# PF3D7_1338300, Elongation factor 1-gamma, putative in Plasmodium falciparum [A0A5K1K967]

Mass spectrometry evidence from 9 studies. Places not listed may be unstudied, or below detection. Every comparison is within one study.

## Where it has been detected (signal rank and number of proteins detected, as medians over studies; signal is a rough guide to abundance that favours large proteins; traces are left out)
cultured cells  no. 38 of 3500 (3 studies, 22 to 120)
asexual blood stage (Plasmodium falciparum with Homo sapiens)  no. 130 of 5900 (1 study)
stage V gametocytes  no. 100 of 2300 (1 study)
gametocytes  no. 220 of 3300 (2 studies, 170 to 280)
cultured cells (Plasmodium falciparum with Homo sapiens)  no. 750 of 2500 (1 study)

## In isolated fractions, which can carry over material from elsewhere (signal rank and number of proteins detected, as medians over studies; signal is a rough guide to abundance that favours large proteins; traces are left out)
gametocytes, 45-60% sucrose fraction  no. 200 of 1700 (1 study)
gametocytes, 25-35% sucrose fraction  no. 380 of 1600 (1 study)
gametocytes, 35-45% sucrose fraction  no. 390 of 1700 (1 study)

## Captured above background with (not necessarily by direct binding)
click-chemistry pull-downs of alkylated proteins from Plasmodium falciparum-infected human red blood cells; OZ727 probe (1 h) vs DMSO: 26-fold (n=6)